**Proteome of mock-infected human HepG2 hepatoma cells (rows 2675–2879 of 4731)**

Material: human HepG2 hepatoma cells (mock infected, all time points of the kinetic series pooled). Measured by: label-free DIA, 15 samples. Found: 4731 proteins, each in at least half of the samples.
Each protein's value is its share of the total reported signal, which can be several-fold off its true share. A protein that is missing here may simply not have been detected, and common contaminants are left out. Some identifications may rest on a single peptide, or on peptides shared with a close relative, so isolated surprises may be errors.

rank	symbol	name	abundance (ppm)	seen_in
2675	GIPC2	PDZ domain-containing protein GIPC2	42	15/15
2676	ARFIP1	Arfaptin-1	42	15/15
2677	TUBB2A	Tubulin beta-2A chain	42	12/15
2678	LRRC8A	Volume-regulated anion channel subunit LRRC8A	42	15/15
2679	FARSB	Phenylalanine--tRNA ligase beta subunit	42	15/15
2680	ATP6V1D	V-type proton ATPase subunit D	42	15/15
2681	RBM5	RNA-binding protein 5	42	14/15
2682	NID1	Nidogen-1	42	12/15
2683	F7	Coagulation factor VII	42	12/15
2684	MICOS13	MICOS complex subunit MIC13	42	15/15
2685	SOWAHC	Ankyrin repeat domain-containing protein SOWAHC	42	15/15
2686	MYEF2	Myelin expression factor 2	42	15/15
2687	EIF3E	Eukaryotic translation initiation factor 3 subunit E	42	15/15
2688	KPNA7	Importin subunit alpha-8	42	11/15
2689	COL6A1	Collagen alpha-1(VI) chain	42	15/15
2690	PTGR1	Prostaglandin reductase 1	42	15/15
2691	NMT1	Glycylpeptide N-tetradecanoyltransferase 1	42	15/15
2692	PPAT	Amidophosphoribosyltransferase	42	12/15
2693	TSKU	Tsukushi	42	15/15
2694	CLPTM1	Putative lipid scramblase CLPTM1	42	15/15
2695	ADRM1	Proteasomal ubiquitin receptor ADRM1	42	14/15
2696	SPAG9	C-Jun-amino-terminal kinase-interacting protein 4	42	15/15
2697	GK2	Glycerol kinase 2	42	15/15
2698	TIMM29	Mitochondrial import inner membrane translocase subunit Tim29	42	15/15
2699	POLR1C	DNA-directed RNA polymerases I and III subunit RPAC1	42	12/15
2700	REXO2	Oligoribonuclease, mitochondrial	42	15/15
2701	AGR2	Anterior gradient protein 2 homolog	42	13/15
2702	MASP1	Mannan-binding lectin serine protease 1	42	14/15
2703	ELMO2	Engulfment and cell motility protein 2	42	15/15
2704	NDUFB7	NADH dehydrogenase [ubiquinone] 1 beta subcomplex subunit 7	42	15/15
2705	CD58	Lymphocyte function-associated antigen 3	42	15/15
2706	CEP131	Centrosomal protein of 131 kDa	42	15/15
2707	WNK1	Serine/threonine-protein kinase WNK1	42	10/15
2708	CHERP	Calcium homeostasis endoplasmic reticulum protein	42	15/15
2709	PLXNB1	Plexin-B1	42	14/15
2710	STAG1	Cohesin subunit SA-1	42	15/15
2711	CCDC86	Coiled-coil domain-containing protein 86	41	15/15
2712	SMPDL3A	Cyclic GMP-AMP phosphodiesterase SMPDL3A	41	15/15
2713	GPR108	Protein GPR108	41	15/15
2714	APOM	Apolipoprotein M	41	15/15
2715	SLC4A3	Anion exchange protein 3	41	15/15
2716	STK24	Serine/threonine-protein kinase 24	41	15/15
2717	ABCB10	ATP-binding cassette sub-family B member 10, mitochondrial	41	15/15
2718	AMFR	E3 ubiquitin-protein ligase AMFR	41	15/15
2719	SPTLC2	Serine palmitoyltransferase 2	41	15/15
2720	PSIP1	PC4 and SFRS1-interacting protein	41	15/15
2721	B3GNT3	N-acetyllactosaminide beta-1,3-N-acetylglucosaminyltransferase 3	41	12/15
2722	GLOD5	Glyoxalase domain-containing protein 5	41	11/15
2723	GDAP1	Ganglioside-induced differentiation-associated protein 1	41	15/15
2724	ABHD16A	Phosphatidylserine lipase ABHD16A	41	15/15
2725	GPD1L	Glycerol-3-phosphate dehydrogenase 1-like protein	41	15/15
2726	F10	Coagulation factor X	41	15/15
2727	JPT2	Jupiter microtubule associated homolog 2	41	12/15
2728	RUFY1	RUN and FYVE domain-containing protein 1	41	15/15
2729	ARFGAP1	ADP-ribosylation factor GTPase-activating protein 1	41	15/15
2730	FMR1	Fragile X messenger ribonucleoprotein 1	41	15/15
2731	ACBD3	Golgi resident protein GCP60	41	15/15
2732	DCTN1	Dynactin subunit 1	41	15/15
2733	SLC5A9	Sodium/glucose cotransporter 4	41	15/15
2734	ARHGAP17	Rho GTPase-activating protein 17	41	15/15
2735	RABEPK	Rab9 effector protein with kelch motifs	41	14/15
2736	FABP5	Fatty acid-binding protein 5	41	11/15
2737	SIN3A	Paired amphipathic helix protein Sin3a	41	15/15
2738	THEM6	Protein THEM6	41	15/15
2739	PROS1	Vitamin K-dependent protein S	41	15/15
2740	C2orf72	Uncharacterized protein C2orf72	41	15/15
2741	RAB43	Ras-related protein Rab-43	41	15/15
2742	ATP6V0D2	V-type proton ATPase subunit d 2	41	15/15
2743	DIO1	Type I iodothyronine deiodinase	41	15/15
2744	RAB8B	Ras-related protein Rab-8B	41	15/15
2745	LRBA	Lipopolysaccharide-responsive and beige-like anchor protein	41	15/15
2746	PRPF38A	Pre-mRNA-splicing factor 38A	41	15/15
2747	ABCC8	ATP-binding cassette sub-family C member 8	41	15/15
2748	MGAT4B	Alpha-1,3-mannosyl-glycoprotein 4-beta-N-acetylglucosaminyltransferase B	41	15/15
2749	GCLM	Glutamate--cysteine ligase regulatory subunit	40	14/15
2750	NAE1	NEDD8-activating enzyme E1 regulatory subunit	40	13/15
2751	SLC35A2	UDP-galactose translocator	40	15/15
2752	TRIM27	Zinc finger protein RFP	40	15/15
2753	HUWE1	E3 ubiquitin-protein ligase HUWE1	40	15/15
2754	LCLAT1	Lysocardiolipin acyltransferase 1	40	15/15
2755	MPP7	MAGUK p55 subfamily member 7	40	15/15
2756	RAB4B	Ras-related protein Rab-4B	40	15/15
2757	PPIF	Peptidyl-prolyl cis-trans isomerase F, mitochondrial	40	15/15
2758	CD9	CD9 antigen	40	13/15
2759	TMEM45B	Transmembrane protein 45B	40	15/15
2760	CRBN	Protein cereblon	40	13/15
2761	ACSM3	Acyl-coenzyme A synthetase ACSM3, mitochondrial	40	14/15
2762	SRCAP	Helicase SRCAP	40	15/15
2763	NDUFB8	NADH dehydrogenase [ubiquinone] 1 beta subcomplex subunit 8, mitochondrial	40	14/15
2764	SLC25A46	Mitochondrial outer membrane protein SLC25A46	40	14/15
2765	AP3S1	AP-3 complex subunit sigma-1	40	15/15
2766	EIF4E	Eukaryotic translation initiation factor 4E	40	15/15
2767	OGA	Protein O-GlcNAcase	40	12/15
2768	GGCT	Gamma-glutamylcyclotransferase	40	12/15
2769	PNPLA2	Patatin-like phospholipase domain-containing protein 2	40	15/15
2770	VPS4A	Vacuolar protein sorting-associated protein 4A	40	15/15
2771	TOR1A	Torsin-1A	40	15/15
2772	PDCD6	Programmed cell death protein 6	40	15/15
2773	TOR1B	Torsin-1B	40	15/15
2774	KALRN	Kalirin	40	15/15
2775	BLMH	Bleomycin hydrolase	40	15/15
2776	TRMT112	Multifunctional methyltransferase subunit TRM112-like protein	40	15/15
2777	NUMB	Protein numb homolog	40	15/15
2778	CRNKL1	Crooked neck-like protein 1	40	15/15
2779	EPCAM	Epithelial cell adhesion molecule	40	15/15
2780	GDPD3	Lysophospholipase D GDPD3	40	12/15
2781	RECQL	ATP-dependent DNA helicase Q1	40	15/15
2782	CBFB	Core-binding factor subunit beta	40	12/15
2783	ZNF428	Zinc finger protein 428	40	15/15
2784	CLSTN1	Calsyntenin-1	39	10/15
2785	GMPS	GMP synthase [glutamine-hydrolyzing]	39	15/15
2786	TMED2	Transmembrane emp24 domain-containing protein 2	39	15/15
2787	H1-5	Histone H1.5	39	11/15
2788	RCL1	RNA 3'-terminal phosphate cyclase-like protein	39	15/15
2789	GPS1	COP9 signalosome complex subunit 1	39	13/15
2790	RTF2	Replication termination factor 2	39	13/15
2791	DDI2	Protein DDI1 homolog 2	39	15/15
2792	ARRB1	Beta-arrestin-1	39	15/15
2793	COMTD1	Catechol O-methyltransferase domain-containing protein 1	39	15/15
2794	TIMM21	Mitochondrial import inner membrane translocase subunit Tim21	39	15/15
2795	FKBP3	Peptidyl-prolyl cis-trans isomerase FKBP3	39	14/15
2796	PAH	Phenylalanine-4-hydroxylase	39	13/15
2797	MRPS21	Small ribosomal subunit protein bS21m	39	14/15
2798	SMS	Spermine synthase	39	15/15
2799	KIAA1217	Sickle tail protein homolog	39	15/15
2800	SLC41A3	Solute carrier family 41 member 3	39	15/15
2801	SPTBN2	Spectrin beta chain, non-erythrocytic 2	39	15/15
2802	ANAPC1	Anaphase-promoting complex subunit 1	39	15/15
2803	SCYL1	N-terminal kinase-like protein	39	15/15
2804	POLR2D	DNA-directed RNA polymerase II subunit RPB4	39	15/15
2805	MCAM	Cell surface glycoprotein MUC18	39	15/15
2806	C11orf54	Ester hydrolase C11orf54	39	15/15
2807	SERPINF2	Alpha-2-antiplasmin	39	15/15
2808	PCBD2	Pterin-4-alpha-carbinolamine dehydratase 2	39	13/15
2809	GALNT1	Polypeptide N-acetylgalactosaminyltransferase 1	39	15/15
2810	DNAJC13	DnaJ homolog subfamily C member 13	39	15/15
2811	CHPT1	Cholinephosphotransferase 1	39	15/15
2812	ADH6	Alcohol dehydrogenase 6	39	13/15
2813	LPP	Lipoma-preferred partner	39	15/15
2814	FERMT2	Fermitin family homolog 2	39	15/15
2815	RAB29	Ras-related protein Rab-7L1	39	11/15
2816	SREK1	Splicing regulatory glutamine/lysine-rich protein 1	39	15/15
2817	APLP2	Amyloid beta precursor like protein 2	39	12/15
2818	PNKD	Probable thioesterase PNKD	39	15/15
2819	CSNK2A1	Casein kinase II subunit alpha	39	15/15
2820	PTRH1	Peptidyl-tRNA hydrolase	39	15/15
2821	CHMP4A	Charged multivesicular body protein 4a	39	15/15
2822	CTR9	RNA polymerase-associated protein CTR9 homolog	39	14/15
2823	PIN4	Peptidyl-prolyl cis-trans isomerase NIMA-interacting 4	39	14/15
2824	KIAA0319L	Dyslexia-associated protein KIAA0319-like protein	39	15/15
2825	POLR1E	DNA-directed RNA polymerase I subunit RPA49	39	14/15
2826	S100A11	Protein S100-A11	39	15/15
2827	COG8	Conserved oligomeric Golgi complex subunit 8	39	15/15
2828	RCOR1	REST corepressor 1	38	15/15
2829	ATP2C1	Calcium-transporting ATPase type 2C member 1	38	15/15
2830	PDS5A	Sister chromatid cohesion protein PDS5 homolog A	38	15/15
2831	CBX4	E3 SUMO-protein ligase CBX4	38	15/15
2832	PKLR	Pyruvate kinase PKLR	38	15/15
2833	DPAGT1	UDP-N-acetylglucosamine--dolichyl-phosphate N-acetylglucosaminephosphotransferase	38	15/15
2834	ALDOC	Fructose-bisphosphate aldolase C	38	15/15
2835	MTFMT	Methionyl-tRNA formyltransferase, mitochondrial	38	15/15
2836	CUL1	Cullin-1	38	15/15
2837	H1-10	Histone H1.10	38	15/15
2838	CDC73	Parafibromin	38	15/15
2839	SEC23IP	SEC23-interacting protein	38	15/15
2840	PRSS3	Trypsin-3	38	14/15
2841	BPNT1	3'(2'),5'-bisphosphate nucleotidase 1	38	15/15
2842	RNMT	mRNA cap guanine-N(7) methyltransferase	38	14/15
2843	LGALS2	Galectin-2	38	15/15
2844	SLTM	SAFB-like transcription modulator	38	15/15
2845	SIDT2	SID1 transmembrane family member 2	38	15/15
2846	SNX9	Sorting nexin-9	38	14/15
2847	ZNF621	Zinc finger protein 621	38	15/15
2848	HOOK3	Protein Hook homolog 3	38	15/15
2849	VAMP3	Vesicle-associated membrane protein 3	38	15/15
2850	ANP32A	Acidic leucine-rich nuclear phosphoprotein 32 family member A	38	13/15
2851	INTS3	Integrator complex subunit 3	38	15/15
2852	EIF2A	Eukaryotic translation initiation factor 2A	38	15/15
2853	TRAPPC1	Trafficking protein particle complex subunit 1	38	14/15
2854	PGP	Glycerol-3-phosphate phosphatase	38	12/15
2855	NDUFB3	NADH dehydrogenase [ubiquinone] 1 beta subcomplex subunit 3	38	15/15
2856	SAR1B	Small COPII coat GTPase SAR1B	38	15/15
2857	KPNA6	Importin subunit alpha-7	38	15/15
2858	CYP19A1	Aromatase	38	12/15
2859	CGREF1	Cell growth regulator with EF hand domain protein 1	38	15/15
2860	INTS2	Integrator complex subunit 2	38	15/15
2861	BHMT2	S-methylmethionine--homocysteine S-methyltransferase BHMT2	38	15/15
2862	CHCHD7	Coiled-coil-helix-coiled-coil-helix domain-containing protein 7	38	15/15
2863	ALG11	GDP-Man:Man(3)GlcNAc(2)-PP-Dol alpha-1,2-mannosyltransferase	38	15/15
2864	A1CF	APOBEC1 complementation factor	38	15/15
2865	SERPINE1	Plasminogen activator inhibitor 1	37	15/15
2866	GNL1	Guanine nucleotide-binding protein-like 1	37	11/15
2867	WARS1	Tryptophan--tRNA ligase, cytoplasmic	37	15/15
2868	PREP	Prolyl endopeptidase	37	15/15
2869	VPS29	Vacuolar protein sorting-associated protein 29	37	12/15
2870	PDS5B	Sister chromatid cohesion protein PDS5 homolog B	37	15/15
2871	DDX41	Probable ATP-dependent RNA helicase DDX41	37	15/15
2872	GRAMD1A	Protein Aster-A	37	15/15
2873	COG1	Conserved oligomeric Golgi complex subunit 1	37	15/15
2874	QTRT1	Queuine tRNA-ribosyltransferase catalytic subunit 1	37	14/15
2875	DTD1	D-aminoacyl-tRNA deacylase 1	37	15/15
2876	DDX24	ATP-dependent RNA helicase DDX24	37	15/15
2877	LARP1	La-related protein 1	37	14/15
2878	SPARC	SPARC	37	12/15
2879	RSF1	Remodeling and spacing factor 1	37	15/15